Extracellular matrix deposited by wild-type human hTERT RPE-1 cells (rows 1–404 of 1213)

Wild-type hTERT-immortalized human retinal pigment epithelial (RPE-1) cells were grown for a week with ascorbate, a cofactor needed to hydroxylate and secrete collagen, so they could lay down matrix. The cells were then stripped away with ammonium hydroxide and Triton X-100, remaining DNA was digested with DNase I, and the material left on the dish was collected. This is the reference matrix in a study of TANGO1, the MIA3 gene product that organizes ER exit sites and has been linked to procollagen export; the study found that its loss affects many types of secretory cargo, not only collagen.

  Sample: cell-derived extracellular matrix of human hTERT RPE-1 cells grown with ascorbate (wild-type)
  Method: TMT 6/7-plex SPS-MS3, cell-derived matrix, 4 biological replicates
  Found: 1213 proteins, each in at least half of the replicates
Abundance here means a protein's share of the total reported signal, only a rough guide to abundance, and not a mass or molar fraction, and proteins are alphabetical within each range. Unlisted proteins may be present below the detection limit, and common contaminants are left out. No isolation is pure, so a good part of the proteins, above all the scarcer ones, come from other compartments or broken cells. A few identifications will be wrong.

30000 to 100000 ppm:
gene name	protein id	name
ACTB	P60709	Actin, cytoplasmic 1
FN1	A0A024R462	Fibronectin
MYH9	A0A024R1N1	Myosin, heavy polypeptide 9, non-muscle, isoform CRA_a

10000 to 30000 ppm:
id	accession	name	known location
B2RBH2	B2RBH2	Ecto-5'-nucleotidase	
FLNA	P21333	Filamin-A	cytoplasm and cell cortex
H3C1	P68431	Histone H3.1	nucleus and chromosome
HEL112	B2RDW1	40S ribosomal protein S27a	
HIST1H4J	B2R4R0	Histone H4	
HSPG2	P98160	Basement membrane-specific heparan sulfate proteoglycan core protein	secreted and extracellular space
TGM2	P21980	Protein-glutamine gamma-glutamyltransferase 2	cytoplasm and cytosol

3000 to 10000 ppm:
symbol	accession	protein	known location
A0A384MEF1	A0A384MEF1	Actin-depolymerizing factor	
A0A384MR27	A0A384MR27	Galectin	
ACTN4	A0A0S2Z3G9	Actinin alpha 4 isoform 1	
ADAMTSL1	Q8N6G6	ADAMTS-like protein 1	secreted and extracellular space
CACNA2D1	Q9UIU0	Dihydropyridine receptor alpha 2 subunit	
CCN1	O00622	CCN family member 1	secreted
COL4A1	P02462	Collagen alpha-1(IV) chain	secreted and extracellular space
COL4A2	A0A024RDW8	Collagen, type IV, alpha 2, isoform CRA_a	
FBN2	P35556	Fibrillin-2	secreted and extracellular space
FLOT1	O75955	Flotillin-1	cell membrane and endosome
FLOT2	E7EMK3	Flotillin	
H1-5	P16401	Histone H1.5	nucleus and chromosome
H2AC20	Q16777	Histone H2A type 2-C	nucleus and chromosome
H2BC12	O60814	Histone H2B type 1-K	nucleus and chromosome
HIST1H1E	A3R0T8	Histone 1, H1e	
HNRNPU	Q00839	Heterogeneous nuclear ribonucleoprotein U	nucleus and chromosome
IMMT	Q16891	MICOS complex subunit MIC60	mitochondrion
LAMA4	Q16363	Laminin subunit alpha-4	secreted and extracellular space
LAMA5	O15230	Laminin subunit alpha-5	secreted and extracellular space
LAMB1	G3XAI2	Laminin subunit beta-1	
LMNB1	P20700	Lamin-B1	nucleus
LMNB2	Q03252	Lamin-B2	nucleus
LOXL1	Q08397	Lysyl oxidase homolog 1	secreted and extracellular space
LOXL2	Q9Y4K0	Lysyl oxidase homolog 2	secreted and extracellular space
LTBP1	Q14766	Latent-transforming growth factor beta-binding protein 1	secreted and extracellular space
LTBP2	Q14767	Latent-transforming growth factor beta-binding protein 2	secreted and extracellular space
MACROH2A1	O75367	Core histone macro-H2A.1	nucleus and chromosome
MYH10	P35580	Myosin-10	cell projection and lamellipodium
MYL6	B7Z6Z4	Myosin light polypeptide 6	
MYO1C	O00159	Unconventional myosin-Ic	cytoplasm and nucleus
NID2	Q14112	Nidogen-2	secreted and extracellular space
PLEC	Q15149	Plectin	cytoplasm and cytoskeleton
Q53HU8	Q53HU8	Vimentin	
RPS11	P62280	Small ribosomal subunit protein uS17	cytoplasm and nucleus
RPS13	P62277	Small ribosomal subunit protein uS15	cytoplasm and nucleus
RPS3	P23396	Small ribosomal subunit protein uS3	cytoplasm and nucleus
RPS3A	P61247	Small ribosomal subunit protein eS1	cytoplasm and nucleus
RPS4X	B2R491	40S ribosomal protein S4	
RRBP1	Q9P2E9	Ribosome-binding protein 1	endoplasmic reticulum
SERPINE1	A0A024QYT5	Serpin peptidase inhibitor, clade E (Nexin, plasminogen activator inhibitor type 1), member 1, isoform CRA_b	
SPTAN1	Q13813	Spectrin alpha chain, non-erythrocytic 1	cytoplasm and cytoskeleton
SPTBN1	A0A087WUZ3	Spectrin beta chain	
TGFBI	A0A0S2Z4Q2	Transforming growth factor-beta-induced protein ig-h3	
THBS1	P07996	Thrombospondin-1	secreted and cell surface
THSD4	Q6ZMP0	Thrombospondin type-1 domain-containing protein 4	secreted and extracellular space
TLN1	Q9Y490	Talin-1	cell projection and ruffle membrane
TOP2B	Q02880	DNA topoisomerase 2-beta	nucleus and nucleolus

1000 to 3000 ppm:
gene or accession	accession	name	known location
A0A0U1RRH7	A0A0U1RRH7	Histone H2A	
A0A140VKH7	A0A140VKH7	Testis tissue sperm-binding protein Li 94mP	
A0A1L1UHR1	A0A1L1UHR1	Voltage-dependent anion-selective channel protein 1	
A8K9A4	A8K9A4	cDNA FLJ75154, highly similar to Homo sapiens heterogeneous nuclear ribonucleoprotein C (C1/C2), mRNA	
ACTN1	A0A024R694	Alpha-actinin cytoskeletal isoform	
ACTR2	P61160	Actin-related protein 2	cytoplasm and cytoskeleton
ACTR3	A0A024RAI1	ARP3 actin-related protein 3 homolog (Yeast), isoform CRA_a	
AGRN	O00468	Agrin	secreted and extracellular space
AHNAK	Q09666	Neuroblast differentiation-associated protein AHNAK	nucleus
ALDOA	J3KPS3	Fructose-bisphosphate aldolase	
ANXA2	P07355	Annexin A2	secreted and extracellular space
ARPC2	O15144	Actin-related protein 2/3 complex subunit 2	cytoplasm and cytoskeleton
ATP5F1A	P25705	ATP synthase F(1) complex subunit alpha, mitochondrial	mitochondrion and cell membrane
B2R4C0	B2R4C0	60S ribosomal protein L18a	
B2R4C1	B2R4C1	60S ribosomal protein L31	
B2R4D5	B2R4D5	Actin-related protein 2/3 complex subunit 3	
B2R6K4	B2R6K4	cDNA, FLJ92996, highly similar to Homo sapiens guanine nucleotide binding protein (G protein), beta polypeptide 1 (GNB1), mRNA	
B2R7T2	B2R7T2	Transforming growth factor beta	
B2R7W4	B2R7W4	cDNA, FLJ93632, highly similar to Homo sapiens heterogeneous nuclear ribonucleoprotein R (HNRPR), mRNA	
B2RA03	B2RA03	cDNA, FLJ94640, highly similar to Homo sapiens keratin 18 (KRT18), mRNA	
B2RCM2	B2RCM2	Leucyl-tRNA synthetase	
B4DWA6	B4DWA6	F-actin-capping protein subunit beta	
CAV1	Q2TNI1	Caveolin	
CD109	Q6YHK3	CD109 antigen	cell membrane
CD44	P16070	CD44 antigen	cell membrane and cell projection
CD59	P13987	CD59 glycoprotein	cell membrane and secreted
CEMIP	Q8WUJ3	Cell migration-inducing and hyaluronan-binding protein	nucleus and cytoplasm
CHCHD3	C9JRZ6	MICOS complex subunit	
CKAP4	A0A024RBH2	Cytoskeleton-associated protein 4, isoform CRA_c	
CLTC	A0A087WVQ6	Clathrin heavy chain	
COL12A1	Q99715	Collagen alpha-1(XII) chain	secreted and extracellular space
COL8A1	P27658	Collagen alpha-1(VIII) chain	secreted and extracellular space
CSPG2	A0A024RAL1	Chondroitin sulfate proteoglycan 2 (Versican), isoform CRA_c	
DBN1	A0A2Z6ATB6	Drebrin A	
DSP	P15924	Desmoplakin	cell junction and desmosome
EEF2	P13639	Elongation factor 2	cytoplasm and nucleus
ENO1	P06733	Alpha-enolase	cytoplasm and cell membrane
EPRS1	P07814	Bifunctional glutamate/proline--tRNA ligase	cytoplasm and cytosol
FLNC	Q14315	Filamin-C	cytoplasm and membrane
GAPDH	P04406	Glyceraldehyde-3-phosphate dehydrogenase	cytoplasm and cytosol
GNAI2	P04899	Guanine nucleotide-binding protein G(i) subunit alpha-2	cytoplasm and cytoskeleton
H1-10	Q92522	Histone H1.10	nucleus and chromosome
H1-2	P16403	Histone H1.2	nucleus and chromosome
H2AC4	P04908	Histone H2A type 1-B/E	nucleus and chromosome
H2AX	P16104	Histone H2AX	nucleus and chromosome
H2AZ1	P0C0S5	Histone H2A.Z	nucleus and chromosome
H2BC26	Q8N257	Histone H2B type 3-B	nucleus and chromosome
hCG_1991735	A0A024RC65	HCG1991735, isoform CRA_a	
HEL-S-125m	V9HWP2	Epididymis luminal protein 35	
HEL-S-310	V9HW01	Epididymis secretory protein Li 310	
HEL-S-89n	V9HWB4	78 kDa glucose-regulated protein	
HMCN1	Q96RW7	Hemicentin-1	secreted and extracellular space
HMGA1	A0A024RCT9	High mobility group AT-hook protein 1	
HNRNPM	P52272	Heterogeneous nuclear ribonucleoprotein M	nucleus and nucleolus
HNRNPUL2	Q1KMD3	Heterogeneous nuclear ribonucleoprotein U-like protein 2	nucleus
HNRPK	Q5EC54	Heterogeneous nuclear ribonucleoprotein K	
HP1BP3	Q5SSJ5	Heterochromatin protein 1-binding protein 3	nucleus and chromosome
HSP90AB1	A0A024RD80	Heat shock protein 90kDa alpha (Cytosolic), class B member 1, isoform CRA_a	
HSPD1	A0A024R3X4	60 kDa chaperonin	
HTRA1	Q92743	Serine protease HTRA1	cell membrane and secreted
IGFBP7	Q16270	Insulin-like growth factor-binding protein 7	secreted
ITGAV	A5YM53	ITGAV protein	
JUP	A0A024R1X8	Junction plakoglobin	
KRT8	P05787	Keratin, type II cytoskeletal 8	cytoplasm and nucleus
LAMC1	P11047	Laminin subunit gamma-1	secreted and extracellular space
LRRC17	Q8N6Y2	Leucine-rich repeat-containing protein 17	secreted and extracellular space
LTBP3	Q9NS15	Latent-transforming growth factor beta-binding protein 3	secreted and extracellular space
LTBP4	Q8N2S1	Latent-transforming growth factor beta-binding protein 4	secreted and extracellular space
MOXD1	Q6UVY6	DBH-like monooxygenase protein 1	endoplasmic reticulum
MVP	X5D2M8	Major vault protein	
MYL12A	J3QRS3	Myosin regulatory light chain 12A	
MYO6	A0A1Y0BRN3	Unconventional myosin-6	
MYOF	Q9NZM1	Myoferlin	cell membrane and nucleus
NCL	P19338	Nucleolin	nucleus and nucleolus
NPM1	P06748	Nucleophosmin	nucleus and nucleolus
NTM	B7Z1Z5	cDNA FLJ57265, highly similar to Neurotrimin	
okuribin	A3KC71	Nuclear envelope protein okuribin	
PHB2	Q99623	Prohibitin-2	mitochondrion and cytoplasm
PKM2	A0A024R5Z9	Pyruvate kinase	
PRDX1	Q06830	Peroxiredoxin-1	cytoplasm and melanosome
PRKDC	P78527	DNA-dependent protein kinase catalytic subunit	nucleus and nucleolus
PRSS23	O95084	Serine protease 23	secreted
PXDN	Q92626	Peroxidasin homolog	secreted and extracellular space
Q59GY2	Q59GY2	60S ribosomal protein L4	
Q8WVX7	Q8WVX7	40S ribosomal protein S19	
RAC1	A4D2P0	Ras-related C3 botulinum toxin substrate 1 (Rho family, small GTP binding protein Rac1)	
RAI14	Q9P0K7	Ankycorbin	cytoplasm and cytoskeleton
RBMX	P38159	RNA-binding motif protein, X chromosome	nucleus
RPL10	P27635	Large ribosomal subunit protein uL16	cytoplasm
RPL10A	P62906	Large ribosomal subunit protein uL1	cytoplasm
RPL11	P62913	Large ribosomal subunit protein uL5	nucleus and nucleolus
RPL13	P26373	Large ribosomal subunit protein eL13	cytoplasm
RPL17-C18orf32	A0A0A6YYL6	60S ribosomal protein L17	
RPL21	Q6IAX2	60S ribosomal protein L21	
RPL23	P62829	Large ribosomal subunit protein uL14	cytoplasm
RPL23A	P62750	Large ribosomal subunit protein uL23	cytoplasm and nucleus
RPL26	P61254	Large ribosomal subunit protein uL24	cytoplasm
RPL28	H0YKD8	60S ribosomal protein L28	
RPL3	P39023	Large ribosomal subunit protein uL3	nucleus and nucleolus
RPL34	P49207	Large ribosomal subunit protein eL34	cytoplasm and cytosol
RPL35	A0A024R866	60S ribosomal protein L35	
RPL7	A0A024R814	Ribosomal protein L7, isoform CRA_a	
RPL7A	P62424	Large ribosomal subunit protein eL8	cytoplasm
RPL8	P62917	Large ribosomal subunit protein uL2	cytoplasm
RPN1	P04843	Dolichyl-diphosphooligosaccharide--protein glycosyltransferase subunit 1	endoplasmic reticulum and melanosome
RPS14	P62263	Small ribosomal subunit protein uS11	cytoplasm and nucleus
RPS15A	P62244	Small ribosomal subunit protein uS8	cytoplasm and nucleus
RPS16	P62249	Small ribosomal subunit protein uS9	cytoplasm and nucleus
RPS18	P62269	Small ribosomal subunit protein uS13	cytoplasm
RPS2	P15880	Small ribosomal subunit protein uS5	cytoplasm and nucleus
RPS23	A8K517	40S ribosomal protein S23	
RPS6	A2A3R6	40S ribosomal protein S6	
RPS7	P62081	Small ribosomal subunit protein eS7	cytoplasm and cytoskeleton
RPS8	Q5JR94	40S ribosomal protein S8	
RPS9	A0A024R4M0	40S ribosomal protein S9	
SLC25A5	Q6NVC0	SLC25A5 protein	
SMARCA5	O60264	SWI/SNF-related matrix-associated actin-dependent regulator of chromatin subfamily A member 5	nucleus and chromosome
TFPI2	P48307	Tissue factor pathway inhibitor 2	secreted
TOP2A	P11388	DNA topoisomerase 2-alpha	cytoplasm and nucleus
TPM1	D9YZV5	Tropomyosin 1 (Alpha) isoform 4	
TUBA1C	F5H5D3	Tubulin alpha chain	
TUBB4B	P68371	Tubulin beta-4B chain	cytoplasm and cytoskeleton
UNC84A	A4D2Q0	Unc-84 homolog A (C. elegans)	
VCL	P18206	Vinculin	cell membrane and cell junction
VDAC2	A0A024QZN9	Outer mitochondrial membrane protein porin 2	
WNT5B	Q9H1J7	Protein Wnt-5b	secreted and extracellular space

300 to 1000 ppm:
gene or accession	accession	protein
A0A1W2PNV4	A0A1W2PNV4	Actin-related protein 2/3 complex subunit 1A
A0A384MDY8	A0A384MDY8	Epididymis secretory sperm binding protein
A0A384N6C7	A0A384N6C7	Epididymis secretory sperm binding protein
A0A384NPH9	A0A384NPH9	Glypican-1
A0A384NY64	A0A384NY64	Epididymis secretory sperm binding protein
A8K0T9	A8K0T9	F-actin-capping protein subunit alpha
A8K259	A8K259	Collagen-binding protein
A8K3C3	A8K3C3	T-complex protein 1 subunit delta
A8K486	A8K486	Peptidyl-prolyl cis-trans isomerase
A8K492	A8K492	Methionine--tRNA ligase, cytoplasmic
A8K4Z4	A8K4Z4	60S acidic ribosomal protein P0
A8K734	A8K734	cDNA FLJ77575, highly similar to Homo sapiens hedgehog interacting protein (HHIP), mRNA
A8K7N0	A8K7N0	60S ribosomal protein L14
A8K962	A8K962	cDNA FLJ77827, highly similar to Human upstream binding factor (hUBF)
A8KAH7	A8KAH7	cDNA FLJ75444, highly similar to Homo sapiens protein kinase, cAMP-dependent, regulatory, type II, alpha (PRKAR2A), mRNA
ACTA2	D2JYH4	Actin, alpha 2, smooth muscle, aorta
ACTBL2	Q562R1	Beta-actin-like protein 2
ADAMTS15	Q8TE58	A disintegrin and metalloproteinase with thrombospondin motifs 15
ADIM	A0A3B0J698	Adiponectin M
AIMP1	Q12904	Aminoacyl tRNA synthase complex-interacting multifunctional protein 1
ANXA5	P08758	Annexin A5
ARPC1B	A4D275	Actin-related protein 2/3 complex subunit
ARPC4-TTLL3	F8WCF6	Actin-related protein 2/3 complex subunit 4
ARPC5	O15511	Actin-related protein 2/3 complex subunit 5
ASPH	Q12797	Aspartyl/asparaginyl beta-hydroxylase
ATAD3A	Q9NVI7	ATPase family AAA domain-containing protein 3A
ATP2A2	A0A0S2Z3L2	Endoplasmic reticulum class 1/2 Ca(2+) ATPase
ATP5F1C	P36542	ATP synthase F(1) complex subunit gamma, mitochondrial
B2R4D8	B2R4D8	60S ribosomal protein L27
B2R6J2	B2R6J2	cDNA, FLJ92973, highly similar to Homo sapiens villin 2 (ezrin) (VIL2), mRNA
B2R7B5	B2R7B5	cDNA, FLJ93365, highly similar to Homo sapiens KH domain containing, RNA binding, signal transduction associated 1 (KHDRBS1), mRNA
B2R8Z8	B2R8Z8	cDNA, FLJ94136, highly similar to Homo sapiens synaptotagmin binding, cytoplasmic RNA interacting protein (SYNCRIP), mRNA
B2RBR9	B2RBR9	cDNA, FLJ95650, highly similar to Homo sapiens karyopherin (importin) beta 1 (KPNB1), mRNA
B2RCP7	B2RCP7	cDNA, FLJ96197, highly similar to Homo sapiens connective tissue growth factor (CTGF), mRNA
B2RDI5	B2RDI5	Calcium-activated neutral proteinase 1
B2RDR4	B2RDR4	Testin
B3KMR5	B3KMR5	cDNA FLJ12434 fis, clone NT2RM1000037, highly similar to Homo sapiens KIAA0690 protein
B4DMN1	B4DMN1	cDNA FLJ61136, highly similar to Ras-related protein Rab-11A
B4E2I9	B4E2I9	Semaphorin-3C
B7Z6L9	B7Z6L9	V-type proton ATPase subunit
B7Z9B1	B7Z9B1	Cadherin-13
BANF1	A0A024R5H0	Barrier to autointegration factor 1, isoform CRA_a
BCAP31	P51572	B-cell receptor-associated protein 31
BMP1	A5PLK9	Metalloendopeptidase
C19orf53	Q9UNZ5	Leydig cell tumor 10 kDa protein homolog
CAVIN1	Q6NZI2	Caveolae-associated protein 1
CBX3	A4D177	Chromobox homolog 3 (HP1 gamma homolog, Drosophila)
CBX5	P45973	Chromobox protein homolog 5
CCT6A	A0A024RDL1	Chaperonin containing TCP1, subunit 6A (Zeta 1), isoform CRA_a
CCT8	P50990	T-complex protein 1 subunit theta
CD55	H7BY55	Complement decay-accelerating factor
CFL1	E9PK25	Cofilin, non-muscle isoform
CLIC1	O00299	Chloride intracellular channel protein 1
COL18A1	P39060	Collagen alpha-1(XVIII) chain
COL1A1	P02452	Collagen alpha-1(I) chain
COL5A2	P05997	Collagen alpha-2(V) chain
COPA	P53621	Coatomer subunit alpha
COPB2	P35606	Coatomer subunit beta'
CPZ	A0A384MDV6	Carboxypeptidase Z, isoform CRA_b
CTNNA1	A0A384MDY0	Catenin (Cadherin-associated protein), alpha 1, 102kDa, isoform CRA_b
CTNNB1	A0A2R8Y5A3	Catenin beta-1
CUL4B	Q13620	Cullin-4B
DARS1	P14868	Aspartate--tRNA ligase, cytoplasmic
DDB1	Q16531	DNA damage-binding protein 1
DDX1	A3RJH1	ATP-dependent RNA helicase DDX1
DDX21	Q9NR30	Nucleolar RNA helicase 2
DDX5	J3KTA4	DEAD box protein 5
DHX9	Q08211	ATP-dependent RNA helicase A
DKFZp686E01144	Q5HYL0	A disintegrin and metalloproteinase with thrombospondin motifs 1
DKFZp686N0561	Q5CZH6	V-type proton ATPase subunit a
DKK1	I1W660	Dickkopf-like protein 1
DOCK7	Q96N67	Dedicator of cytokinesis protein 7
DPYSL2	A0A1C7CYX9	Dihydropyrimidinase-related protein 2
DSG2	Q14126	Desmoglein-2
DYNC1H1	Q14204	Cytoplasmic dynein 1 heavy chain 1
EDIL3	O43854	EGF-like repeat and discoidin I-like domain-containing protein 3
EEF1G	P26641	Elongation factor 1-gamma
EFEMP1	A0A0S2Z4F1	EGF containing fibulin-like extracellular matrix protein 1 isoform 1
EIF4A3	P38919	Eukaryotic initiation factor 4A-III
EL52	K9JA46	Epididymis luminal secretory protein 52
ERLIN1	O75477	Erlin-1
ERLIN2	O94905	Erlin-2
FASN	P49327	Fatty acid synthase
FBL	P22087	rRNA 2'-O-methyltransferase fibrillarin
FBLN7	Q53RD9	Fibulin-7
FGF2	A0A0A0MQV6	Fibroblast growth factor
FGF5	P12034	Fibroblast growth factor 5
FLNB	A0A024R321	Filamin B, beta (Actin binding protein 278), isoform CRA_a
GARS1	P41250	Glycine--tRNA ligase
GDF6	A0A0S2A5D6	Growth differentiation factor 6
GNAS	Q5JWF2	Guanine nucleotide-binding protein G(s) subunit alpha isoforms XLas
GNB2	P62879	Guanine nucleotide-binding protein G(I)/G(S)/G(T) subunit beta-2
GREM1	O60565	Gremlin-1
H1-3	P16402	Histone H1.3
H2AC21	Q8IUE6	Histone H2A type 2-B
H2BC13	Q99880	Histone H2B type 1-L
H3-3A	P84243	Histone H3.3
H3BNC9	H3BNC9	40S ribosomal protein S17
HADHA	H0YFD6	Enoyl-CoA hydratase
HADHB	P55084	Trifunctional enzyme subunit beta, mitochondrial
hCG_1640809	A0A024R4N0	HCG1640809, isoform CRA_b
HEL-68	V9HVZ6	Actin-related protein 2/3 complex subunit
HEL-S-130P	V9HWI3	Cathepsin D
HEL-S-269	V9HVY3	Protein disulfide-isomerase
HEL-S-271	V9HW31	ATP synthase subunit beta
HLA-A	P04439	HLA class I histocompatibility antigen, A alpha chain
HLA-B	P01889	HLA class I histocompatibility antigen, B alpha chain
HMGA2	F5H2A4	High mobility group protein HMGI-C
HNRNPA0	Q13151	Heterogeneous nuclear ribonucleoprotein A0
HNRNPA2B1	P22626	Heterogeneous nuclear ribonucleoproteins A2/B1
HNRNPH1	G8JLB6	Heterogeneous nuclear ribonucleoprotein H
HSPA9	Q8N1C8	75 kDa glucose-regulated protein
ITGB1	P05556	Integrin beta-1
KTN1	A0A024R663	Kinectin 1 (Kinesin receptor), isoform CRA_a
LBR	A0A024R3R5	3-beta-hydroxysterol Delta (14)-reductase
LDHA	P00338	L-lactate dehydrogenase A chain
LDHB	A0A5F9ZHM4	L-lactate dehydrogenase
LRP1	Q07954	Prolow-density lipoprotein receptor-related protein 1
LRPPRC	E5KNY5	Leucine-rich PPR-motif containing
LRRC59	Q96AG4	Leucine-rich repeat-containing protein 59
MAP1B	A0A024RAM4	Microtubule-associated protein 1B, isoform CRA_b
MAP4	E7EVA0	Microtubule-associated protein
MATR3	A8MXP9	Matrin-3
MDK	E9PLM6	Midkine
MECP2	E9LUH4	Methyl-CpG-binding protein 2
MEGF6	O75095	Multiple epidermal growth factor-like domains protein 6
MFAP2	P55001	Microfibrillar-associated protein 2
MKI67	P46013	Proliferation marker protein Ki-67
MME	B7ZKY6	Atriopeptidase
MMP2	A0A024R6R4	72 kDa gelatinase
MOGS	Q13724	Mannosyl-oligosaccharide glucosidase
MRPS15	P82914	Small ribosomal subunit protein uS15m
MSN	P26038	Moesin
MYLK	Q15746	Myosin light chain kinase, smooth muscle
NEGR1	Q7Z3B1	Neuronal growth regulator 1
NID1	P14543	Nidogen-1
NME1-NME2	Q32Q12	Nucleoside diphosphate kinase
P4HB	A0A024R8S5	Protein disulfide-isomerase
PARP1	A0A024R3T8	
PHB1	P35232	Prohibitin 1
PLAT	B8ZX62	Plasminogen activator
POLR2A	P24928	DNA-directed RNA polymerase II subunit RPB1
POLR2B	P30876	DNA-directed RNA polymerase II subunit RPB2
PPP1R9B	Q96SB3	Neurabin-2
PRDX2	P32119	Peroxiredoxin-2
PRNP	O75942	Major prion protein
PRPF19	Q9UMS4	Pre-mRNA-processing factor 19
PSIP1	O75475	PC4 and SFRS1-interacting protein
Q53GA1	Q53GA1	Elongation factor 1-alpha
Q53GF0	Q53GF0	CMP-N-acetylneuraminic acid synthase
Q53HV2	Q53HV2	T-complex protein 1 subunit eta
Q59EA2	Q59EA2	Coronin
Q59FI9	Q59FI9	60S ribosomal protein L12
Q59FR8	Q59FR8	Galectin
Q59G75	Q59G75	Isoleucyl-tRNA synthetase
Q9HBB3	Q9HBB3	60S ribosomal protein L6
QSOX1	O00391	Sulfhydryl oxidase 1
RAB1A	Q5U0I6	H.sapiens ras-related Hrab1A protein
RAB35	Q15286	Ras-related protein Rab-35
RACK1	P63244	Small ribosomal subunit protein RACK1
RAN	J3KQE5	GTP-binding nuclear protein Ran
RAP1B	P61224	Ras-related protein Rap-1b
RARS1	P54136	Arginine--tRNA ligase, cytoplasmic
RPL13A	M0QYS1	60S ribosomal protein L13a
RPL15	A0A024R2Q4	Ribosomal protein L15
RPL18	J3QQ67	60S ribosomal protein L18
RPL19	P84098	Large ribosomal subunit protein eL19
RPL22	P35268	Large ribosomal subunit protein eL22
RPL27	P61353	Large ribosomal subunit protein eL27
RPL27A	P46776	Large ribosomal subunit protein uL15
RPL29	A0A3B3ITT5	60S ribosomal protein L29
RPL30	A0A024R9D3	60S ribosomal protein L30
RPL32	F8W727	60S ribosomal protein L32
RPL35A	P18077	Large ribosomal subunit protein eL33
RPL36A	J3KQN4	60S ribosomal protein L36a
RPL37	P61927	Large ribosomal subunit protein eL37
RPL37A	P61513	Large ribosomal subunit protein eL43
RPL38	P63173	Large ribosomal subunit protein eL38
RPL9	A0A2R8Y5Y7	60S ribosomal protein L9
RPS15	K7ELC2	40S ribosomal protein S15
RPS19BP1	A0A024R1T1	40S ribosomal protein S19-binding protein 1
RPS20	P60866	Small ribosomal subunit protein uS10
RPS24	A0A2R8YD14	40S ribosomal protein S24
RPS25	P62851	Small ribosomal subunit protein eS25
RPS5	M0R0R2	40S ribosomal protein S5
RRAS	P10301	Ras-related protein R-Ras
RSF1	Q96T23	Remodeling and spacing factor 1
RSL1D1	O76021	Ribosomal L1 domain-containing protein 1
SEC22B	O75396	Vesicle-trafficking protein SEC22b
SEC61A1	B4DR61	Protein transport protein Sec61 subunit alpha isoform 1
SEMA3B	A0A1S5UZH6	Semaphorin-3B
SEMA3C	Q99985	Semaphorin-3C
SEMA3D	O95025	Semaphorin-3D
SEMA7A	O75326	Semaphorin-7A
SEPTIN9	Q9UHD8	Septin-9
SFRP1	Q8N474	Secreted frizzled-related protein 1
SLC14A1	A0A068W6W9	Urea transporter
SLC25A3	Q00325	Solute carrier family 25 member 3
SSBP1	B7Z268	Single-stranded DNA-binding protein, mitochondrial
STOM	A0A024R882	Stomatin, isoform CRA_a
STT3A	P46977	Dolichyl-diphosphooligosaccharide--protein glycosyltransferase subunit STT3A
SVIL	O95425	Supervillin
SYNE1	Q8NF91	Nesprin-1
TCP1	P17987	T-complex protein 1 subunit alpha
TFAM	E5KSU5	Mitochondrial transcription factor A
TGFB1	A0A024R0P8	Transforming growth factor beta
TKT	P29401	Transketolase
TMPO	P42167	Lamina-associated polypeptide 2, isoforms beta/gamma
TOMM70	O94826	Mitochondrial import receptor subunit TOM70
TPI1	P60174	Triosephosphate isomerase
TPM4	P67936	Tropomyosin alpha-4 chain
TUFM	A0A384ME17	Elongation factor Tu
UQCRC2	P22695	Cytochrome b-c1 complex subunit 2, mitochondrial
UTP11	Q9Y3A2	Probable U3 small nucleolar RNA-associated protein 11
VAPA	Q9P0L0	Vesicle-associated membrane protein-associated protein A
VCP	P55072	Transitional endoplasmic reticulum ATPase
VDAC3	Q9Y277	Non-selective voltage-gated ion channel VDAC3
WNT5A	Q6DK41	Protein Wnt
XRCC5	P13010	X-ray repair cross-complementing protein 5
YBX1	H0Y449	Y-box-binding protein 1
YES1	J3QRU1	Tyrosine-protein kinase

Values are shares of the total signal, not absolute amounts. Fibronectin leads the list, and basement-membrane components are prominent: perlecan, collagen IV alpha-1 and alpha-2, laminin alpha-5 and beta-1, and nidogen-2. Matrix-modifying enzymes such as transglutaminase 2 and lysyl oxidase homologs 1 and 2 rank high, as do latent TGF-beta binding proteins and fibrillin-2. Actin, non-muscle myosin, histones and ribosomal proteins are also abundant, so residual cellular material survives the extraction and this is not a pure matrix.